spsB (Signal peptidase I), Staphylococcus aureus

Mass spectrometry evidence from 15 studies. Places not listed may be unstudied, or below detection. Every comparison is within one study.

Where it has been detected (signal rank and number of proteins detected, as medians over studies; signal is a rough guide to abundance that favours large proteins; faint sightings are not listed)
• cultured cells: #330 of 1200 (13 studies, middle half 270 to 480)

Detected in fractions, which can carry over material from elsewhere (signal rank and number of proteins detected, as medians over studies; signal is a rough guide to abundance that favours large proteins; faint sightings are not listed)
• cultured cells, culture medium: #320 of 1400 (1 study)

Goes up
• S. aureus Newman cultured in TSB | crizotinib (0.5x MIC, 1 h) vs untreated | 1.5x (n=3)
• Staphylococcus aureus USA300 Lac (JE2) cells | 6 µM L15 (5 h) vs DMSO | 2.4x (n=4)
• Staphylococcus aureus USA300 JE2 cultures in BHI broth | cefazolin (16 µg/mL) vs untreated | 1.7x (n=3)

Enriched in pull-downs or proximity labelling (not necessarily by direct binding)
• probe-labelled proteins enriched from live Staphylococcus aureus USA300 TnpdxS cells | PL3 probe enrichment vs DMSO, both with Staudinger ligation | 7.6x (n=3)
• Staphylococcus aureus USA300 Lac (JE2) cells, UV-irradiated, biotin-clicked and streptavidin-enriched | 3 µM L15 probe vs DMSO | 4.4x (n=4)
• Staphylococcus aureus USA300 Lac (JE2) cells, UV-irradiated, biotin-clicked and streptavidin-enriched | 6 µM L15 probe vs DMSO | 7.3x (n=4)